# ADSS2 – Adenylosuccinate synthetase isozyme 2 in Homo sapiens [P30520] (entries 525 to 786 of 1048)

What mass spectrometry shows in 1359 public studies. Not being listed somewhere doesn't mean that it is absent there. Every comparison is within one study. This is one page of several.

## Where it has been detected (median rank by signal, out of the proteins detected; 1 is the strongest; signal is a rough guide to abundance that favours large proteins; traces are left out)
* brain [no. 1400 of 4700 (5 studies, 600 to 2500)]
* liver sinusoidal endothelial cells [no. 1700 of 6800 (1 study)]
* HFFF-TERT fibroblasts (Homo sapiens with Human betaherpesvirus 5) [no. 1700 of 7000 (2 studies, 1600 to 1800)]
* endometrium [no. 1300 of 4000 (1 study)]
* activated CD4+ T cells [no. 1200 of 3400 (1 study)]
* esophagus [no. 1400 of 4600 (4 studies, 1200 to 1500)]
* medulla oblongata [no. 1100 of 2900 (1 study)]
* CD3+ T cells [no. 1200 of 3100 (1 study)]
* PL45 cells [no. 1000 of 2500 (1 study)]
* QH cells [no. 1200 of 3500 (1 study)]
* 451Lu cells [no. 1300 of 4000 (1 study)]
* cortical organoids [no. 1500 of 4900 (4 studies, 1200 to 2900)]
* medulloblastoma [no. 1800 of 7700 (2 studies)]
* Caki-2 cells [no. 630 of 910 (1 study)]
* peripheral blood leukocytes [no. 1300 of 4100 (1 study)]
* skin [no. 1200 of 3400 (9 studies, middle half 1100 to 1800)]
* cerebral cortex [no. 1600 of 5500 (5 studies, 960 to 1900)]
* LNCaP cells [no. 1600 of 6000 (7 studies, 1200 to 2200)]
* colon [no. 1400 of 4400 (6 studies, 610 to 2800)]
* neurons [no. 1600 of 5800 (1 study)]
* differentiated neurons [no. 1200 of 3200 (1 study)]
* kidney tubular epithelial cells [no. 2000 of 9200 (1 study)]
* white matter [no. 1200 of 3100 (4 studies, 550 to 2200)]
* skin mast cells [no. 1100 of 2900 (1 study)]
* middle temporal gyrus [no. 1200 of 3200 (1 study)]
* sensorimotor cortex [no. 1200 of 3200 (1 study)]
* bronchial epithelial cells (Homo sapiens with Severe acute respiratory syndrome coronavirus 2) [no. 1600 of 5400 (1 study)]
* Huh7 cells (Homo sapiens with Severe acute respiratory syndrome coronavirus 2) [no. 1600 of 5900 (2 studies, 1600 to 1700)]
* frontal lobe [no. 1200 of 3000 (1 study)]
* pancreatic ductal adenocarcinoma cells [no. 810 of 1400 (1 study)]
* prostate [no. 1500 of 4700 (2 studies, 1400 to 1500)]
* urothelial tumoroids [no. 1300 of 3800 (1 study)]
* OMM2.5 cells [no. 1200 of 3400 (1 study)]
* thrombus [no. 900 of 1800 (2 studies, 740 to 1100)]
* MCF-7 cells [no. 1500 of 4600 (30 studies, middle half 1200 to 1800)]
* Hep3B2.1-7 cells [no. 1700 of 6600 (1 study)]
* SUIT-2 cells [no. 1000 of 2300 (2 studies, 1000 to 1100)]
* CD4+CCR6+ T cells [no. 1500 of 5000 (1 study)]
* dorsolateral prefrontal cortex [no. 1200 of 2800 (1 study)]
* breast [no. 1800 of 6600 (2 studies, 1200 to 2300)]
* bone marrow leukemic blasts [no. 1000 of 2200 (1 study)]
* temporal lobe [no. 1300 of 3800 (1 study)]
* CD4+ CAR-T cells [no. 1600 of 5100 (1 study)]
* lung [no. 1600 of 5300 (6 studies, 900 to 1800)]
* platelets [no. 1300 of 3500 (3 studies, 1100 to 1400)]
* BT-549 cells [no. 1700 of 5900 (4 studies, 1300 to 1800)]
* colorectal tumor [no. 1400 of 4000 (5 studies, 960 to 1600)]
* D283 Med cells [no. 2200 of 9600 (1 study)]
* colorectal adenoma [no. 1600 of 5200 (2 studies, 1400 to 1800)]
* jejunal enteroids [no. 1800 of 6700 (1 study)]
* trophectoderm stem cells [no. 1200 of 3000 (1 study)]
* keratinocytes [no. 1400 of 4000 (5 studies, 450 to 1600)]
* skin organoid epidermis [no. 1900 of 7100 (1 study)]
* dermis [no. 1100 of 2500 (2 studies, 880 to 1400)]
* VM-Cub-1 cells [no. 1100 of 2400 (1 study)]
* KMS-34 cells [no. 1500 of 4700 (1 study)]
* adipose tissue mast cells [no. 1200 of 3000 (1 study)]
* colon organoids [no. 1300 of 3300 (3 studies, 1100 to 1500)]
* midbrain organoids [no. 1500 of 4400 (2 studies, 1200 to 1800)]
* A431/CCKBR cells [no. 1300 of 3500 (1 study)]
* hippocampal graft (Homo sapiens with Mus musculus) [no. 2000 of 7600 (1 study)]
* brainstem organoids [no. 1200 of 3000 (1 study)]
* 2-cell embryo [no. 1800 of 6100 (1 study)]
* frontal cortex [no. 1400 of 3700 (5 studies, 960 to 1900)]
* CA1 region of hippocampus [no. 1700 of 5300 (1 study)]
* ARPE-19 cells [no. 1900 of 6600 (2 studies, 1200 to 2500)]
* carotid atherosclerotic plaque [no. 1500 of 4400 (1 study)]
* SU-DIPGXIII cells [no. 1200 of 2600 (1 study)]
* skeletal muscle [no. 1400 of 3800 (2 studies, 1200 to 1600)]
* myoblasts [no. 1200 of 2700 (2 studies, 1000 to 1400)]
* induced neurons [no. 1800 of 5900 (5 studies, 1200 to 2800)]
* induced regulatory T cells [no. 1400 of 3500 (1 study)]
* THP-1 cells (Homo sapiens with Mycobacterium marinum) [no. 1300 of 3100 (1 study)]
* SGBS preadipocytes [no. 1200 of 2600 (1 study)]
* MEG-01 cells [no. 2000 of 7300 (2 studies, 750 to 3300)]
* testis [no. 1800 of 5700 (1 study)]
* perirhinal cortex [no. 1700 of 4900 (1 study)]
* thyroid gland [no. 1500 of 4100 (2 studies, 1400 to 1600)]
* thoracic aorta [no. 2000 of 6800 (1 study)]
* peripheral blood AML blasts [no. 1800 of 5500 (1 study)]
* paraganglioma [no. 1400 of 3500 (1 study)]
* H460 cells [no. 1600 of 4800 (2 studies, 1200 to 2000)]
* DKFZ-BT66 cells [no. 1800 of 5700 (1 study)]
* HCT-15 cells [no. 1800 of 5900 (2 studies, 1600 to 2000)]
* NCI-H23 cells [no. 1800 of 5400 (2 studies, 930 to 2600)]
* Ewing sarcoma cells [no. 2000 of 7300 (1 study)]
* myotubes [no. 1400 of 3500 (2 studies, 1300 to 1500)]
* high-grade glioma [no. 1600 of 4600 (1 study)]
* chronic lymphocytic leukemia cells [no. 1500 of 3800 (3 studies, 1300 to 1800)]
* pancreas [no. 1900 of 6300 (2 studies, 1600 to 2200)]
* myoblasts (Homo sapiens with Zika virus) [no. 1400 of 3300 (1 study)]
* thymus [no. 1300 of 3100 (1 study)]
* Tig120 fibroblasts [no. 1400 of 3500 (1 study)]
* cardiac fibroblasts [no. 1400 of 3200 (2 studies, 1200 to 1500)]
* colon cancer cells [no. 1900 of 6100 (1 study)]
* pancreatic islets [no. 1800 of 5800 (2 studies, 1600 to 2100)]
* foreskin fibroblasts [no. 1300 of 3000 (3 studies, 1300 to 1400)]
* EBC-1 cells [no. 2000 of 7100 (1 study)]
* intervertebral disc [no. 910 of 1400 (1 study)]
* HFFF2 cells (Homo sapiens with Human betaherpesvirus 5) [no. 2000 of 6800 (1 study)]
* 3D bone model [no. 1400 of 3300 (1 study)]
* jejunal mucosa [no. 2000 of 6400 (1 study)]
* substantia nigra [no. 1700 of 5000 (2 studies, 1600 to 1900)]
* exocrine pancreas [no. 1900 of 5800 (2 studies, 1800 to 2000)]
* tonsil [no. 1700 of 5000 (1 study)]
* iPSC-derived retinal pigment epithelium [no. 2100 of 7600 (1 study)]
* premotor cortex [no. 1500 of 3700 (1 study)]
* pluripotent stem cell-derived neurons [no. 1600 of 4100 (1 study)]
* organotypic epidermis [no. 2000 of 6700 (1 study)]
* ABC-1 cells [no. 1400 of 3300 (1 study)]
* OCI-Ly1 cells [no. 2200 of 7900 (1 study)]
* imBMEP-A cells [no. 1500 of 3500 (1 study)]
* hippocampus [no. 1600 of 4200 (3 studies, 1300 to 1900)]
* podocytes [no. 1300 of 2700 (2 studies, 1200 to 1400)]
* C-28/I2 cells [no. 1600 of 3800 (1 study)]
* lung tumor [no. 1700 of 4700 (5 studies, 780 to 2400)]
* LN-18 cells [no. 1200 of 2300 (1 study)]
* enteroids [no. 2000 of 6300 (1 study)]
* bronchoalveolar lavage fluid [no. 1100 of 2000 (3 studies, 790 to 1500)]
* LNCaP AI cells [no. 2100 of 6700 (1 study)]
* bone marrow mesenchymal stromal cells [no. 1800 of 4800 (2 studies, 1000 to 2500)]
* iPSC-derived astrocytes [no. 2100 of 6800 (4 studies, 710 to 3300)]
* HCC1937 cells [no. 1600 of 4100 (1 study)]
* iPSC-derived microglia [no. 2100 of 6500 (3 studies, 1600 to 2100)]
* LNCaP-abl cells [no. 1100 of 1900 (1 study)]
* patient-derived tumoroids [no. 2100 of 6600 (1 study)]
* granulosa cells [no. 1800 of 4600 (3 studies, 980 to 1900)]
* brain organoids (Homo sapiens with Oropouche virus) [no. 1900 of 5200 (1 study)]
* SiHa cells [no. 980 of 1400 (1 study)]
* BT12 cells [no. 1300 of 2400 (1 study)]
* amygdala [no. 1100 of 1700 (1 study)]
* jejunal enterocytes [no. 2100 of 6200 (1 study)]
* adrenal gland [no. 2200 of 6900 (2 studies, 1800 to 2600)]
* duodenum [no. 1000 of 1500 (1 study)]
* brown adipocytes [no. 1500 of 3100 (1 study)]
* VCaP cells [no. 2100 of 6300 (2 studies, 1400 to 2700)]
* LX-2 cells [no. 2300 of 7300 (2 studies, 2200 to 2300)]
* small airway [no. 1400 of 2600 (1 study)]
* stem cell-derived cardiomyocyte aggregates [no. 1700 of 4000 (1 study)]
* H4 neuroglioma cells [no. 1600 of 3500 (1 study)]
* pheochromocytoma cells [no. 1600 of 3600 (1 study)]
* HMC3 cells [no. 2400 of 8100 (2 studies, 710 to 4100)]
* OMM2.3 cells [no. 1500 of 3300 (1 study)]
* SK-HEP-1 cells [no. 1600 of 3600 (1 study)]
* HCA2 fibroblasts [no. 1200 of 2000 (1 study)]
* UPMM3 cells [no. 1500 of 3200 (1 study)]
* PEO1 cells [no. 2100 of 6300 (1 study)]
* diffuse intrinsic pontine glioma cells [no. 1400 of 2600 (1 study)]
* kidney cortex [no. 1800 of 4600 (2 studies, 1800 to 1900)]
* lymph node [no. 1200 of 2000 (1 study)]
* MDA-MB-436 cells [no. 1100 of 1600 (1 study)]
* head and neck squamous cell carcinoma tumor [no. 2600 of 9200 (1 study)]
* HSMM-C3 cells [no. 1800 of 4100 (1 study)]
* CHME3 cells [no. 1700 of 3800 (1 study)]
* iPSC-derived podocytes [no. 1600 of 3400 (1 study)]
* bone marrow reticulocytes [no. 1100 of 1700 (1 study)]
* primary hepatocytes [no. 2000 of 5400 (2 studies, 1900 to 2100)]
* occipital cortex [no. 1700 of 3800 (1 study)]
* circulating osteoprogenitor cells [no. 1500 of 2900 (1 study)]
* kidney [no. 1800 of 3900 (5 studies, 850 to 2200)]
* naive B cells [no. 1200 of 1800 (1 study)]
* cortical neurons [no. 1300 of 2200 (1 study)]
* pleura [no. 2100 of 5500 (1 study)]
* ERα-CALUX cells [no. 2000 of 4700 (1 study)]
* cytotrophoblast progenitor cells [no. 1500 of 2900 (1 study)]
* stem cell-derived islets [no. 2000 of 4700 (1 study)]
* colon mucosa [no. 1800 of 3700 (4 studies, 1500 to 1800)]
* PNT1A cells [no. 2100 of 5300 (1 study)]
* sonicate fluid [no. 1500 of 2700 (1 study)]
* thyroid [no. 1400 of 2200 (1 study)]
* ascending colon [no. 1400 of 2300 (1 study)]
* astrocytes (Homo sapiens with Severe acute respiratory syndrome coronavirus 2) [no. 2200 of 5600 (1 study)]
* mesangial cells [no. 2400 of 6800 (1 study)]
* craniopharyngioma [no. 2100 of 5300 (1 study)]
* glioblastoma tumor [no. 1600 of 3100 (1 study)]
* Huh7 cells (Homo sapiens with Zika virus) [no. 1200 of 1800 (1 study)]
* anus [no. 1500 of 2600 (1 study)]
* parietal cortex [no. 1800 of 3700 (1 study)]
* urine [no. 1400 of 2300 (1 study)]
* HFFF2 cells [no. 2400 of 6700 (1 study)]
* amnion [no. 1400 of 2100 (1 study)]
* urinary bladder [no. 2000 of 4600 (1 study)]
* synovial membrane [no. 2500 of 7000 (1 study)]
* SaOS-2 cells [no. 2500 of 7000 (1 study)]
* adipose-derived stem cells [no. 1700 of 3100 (1 study)]
* aortic valve [no. 1900 of 3800 (1 study)]
* WI-38 cells [no. 1500 of 2500 (1 study)]
* myocardium [no. 2300 of 6000 (1 study)]
* sperm [no. 2000 of 4500 (6 studies, 660 to 2400)]
* astrocytes (Homo sapiens with Human immunodeficiency virus 1 with Severe acute respiratory syndrome coronavirus 2) [no. 2300 of 5600 (1 study)]
* olfactory mucosa [no. 1800 of 3300 (1 study)]
* ileum [no. 1800 of 3500 (1 study)]
* adrenal medulla [no. 1500 of 2400 (1 study)]
* H1944 cells [no. 1600 of 2700 (1 study)]
* H1975 cells [no. 1700 of 3000 (1 study)]
* BJ fibroblasts [no. 1600 of 2500 (1 study)]
* SW480 and SW620 cells [no. 1900 of 3700 (1 study)]
* femoral artery [no. 1900 of 3600 (1 study)]
* H1688 cells [no. 1500 of 2200 (1 study)]
* kidney organoids [no. 2000 of 3800 (2 studies, 1600 to 2300)]
* umbilical cord blood [no. 1500 of 2200 (1 study)]
* SF188 cells [no. 1700 of 2800 (1 study)]
* alveolar type 2 epithelial cells [no. 1600 of 2600 (1 study)]
* esophageal epithelium [no. 1600 of 2500 (1 study)]
* Purkinje cells [no. 1900 of 3400 (1 study)]
* OV231 cells [no. 2700 of 7200 (1 study)]
* liver [no. 2200 of 4800 (16 studies, middle half 2000 to 2500)]
* left ventricle [no. 2500 of 6100 (2 studies, 1800 to 3300)]
* blastocyst [no. 2500 of 5800 (1 study)]
* olfactory bulb [no. 1800 of 3000 (2 studies, 1700 to 1900)]
* myospheres [no. 1600 of 2500 (1 study)]
* hepatic progenitor cells [no. 1900 of 3400 (1 study)]
* spleen [no. 1900 of 3200 (1 study)]
* temporal cortex [no. 2300 of 4800 (2 studies, 2000 to 2600)]
* dentate gyrus [no. 2300 of 4900 (1 study)]
* cerebellum [no. 2000 of 3500 (4 studies, 1700 to 2300)]
* B cells [no. 1800 of 2900 (3 studies, 1300 to 4200)]
* exocrine pancreas parenchyma [no. 2600 of 5900 (1 study)]
* mammary xenograft tumor (Homo sapiens with Mus musculus) [no. 3100 of 8100 (1 study)]
* colon submucosa/wall [no. 1900 of 3000 (1 study)]
* bone marrow plasma cells [no. 2200 of 3900 (1 study)]
* hepatocyte spheroids [no. 2000 of 3200 (3 studies, 1500 to 2300)]
* UPMM2 cells [no. 1900 of 3000 (1 study)]
* intestine [no. 1800 of 2600 (1 study)]
* cardiac microtissue [no. 2000 of 3300 (1 study)]
* K029A cells [no. 2900 of 6600 (1 study)]
* pancreatic stroma [no. 2600 of 5300 (1 study)]
* CuFi-5 cells [no. 2200 of 3700 (1 study)]
* valve interstitial cells [no. 3300 of 7600 (1 study)]
* C3A cells [no. 2200 of 3400 (1 study)]
* HSC-6 cells [no. 2200 of 3200 (1 study)]
* cardiac organoids [no. 2800 of 5200 (2 studies, 2700 to 2900)]
* hepatocytes [no. 2200 of 3300 (3 studies, 1800 to 2900)]
* MCF7-TR cells [no. 2200 of 3100 (1 study)]
* proximal tubular epithelial cells [no. 3100 of 6400 (1 study)]
* liver spheroids [no. 3100 of 5900 (1 study)]
* RH36 cells [no. 2600 of 4300 (1 study)]
* HFF cells infected with parasites (Toxoplasma gondii with Homo sapiens) [no. 2600 of 4000 (1 study)]
* hepatic stellate cells [no. 3300 of 6400 (1 study)]
* fibroblasts (Homo sapiens with Human betaherpesvirus 5) [no. 3600 of 6900 (1 study)]
* left atrium [no. 3300 of 5300 (1 study)]
* induced hepatocytes [no. 3500 of 5900 (1 study)]
* right atrium [no. 3400 of 5200 (2 studies, 3300 to 3500)]
* heart left ventricle [no. 3900 of 6800 (2 studies, 3500 to 4400)]
* cultured adipocytes [no. 4000 of 6000 (1 study)]

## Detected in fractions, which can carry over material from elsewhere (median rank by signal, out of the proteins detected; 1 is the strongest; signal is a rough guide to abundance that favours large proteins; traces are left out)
* LS1034 cells, culture medium [no. 310 of 5700 (1 study)]
* neutrophils, cytosol [no. 130 of 980 (2 studies, 110 to 160)]
* fibroblasts, cytosol [no. 340 of 6100 (1 study)]
* fibroblasts, cytosol (Homo sapiens with Murine respirovirus) [no. 350 of 5900 (1 study)]
* MHCC97L cells, culture medium [no. 150 of 1100 (1 study)]
* HEK293 cells, cytosol [no. 300 of 3500 (1 study)]
* T128 cells, cell surface [no. 260 of 2800 (1 study)]
* HEK293 cells, soluble fraction [no. 350 of 4300 (1 study)]
* IMR-90 cells, insoluble fraction [no. 490 of 7300 (1 study)]
* THP-1 cells, culture medium [no. 250 of 2000 (1 study)]
* MDA-MB-231 cells, cytosol [no. 400 of 4200 (1 study)]
* MIA PaCa-2 cells, soluble fraction [no. 280 of 2000 (1 study)]
* induced pluripotent stem cells, culture medium [no. 260 of 1600 (1 study)]
* SW480 cells, culture medium [no. 480 of 5100 (1 study)]
* HEK293F cells, cytoplasm [no. 520 of 5700 (1 study)]
* pancreatic cancer cell lines, culture medium [no. 480 of 4100 (1 study)]
* MDA-MB-468 cells, culture medium [no. 370 of 2400 (1 study)]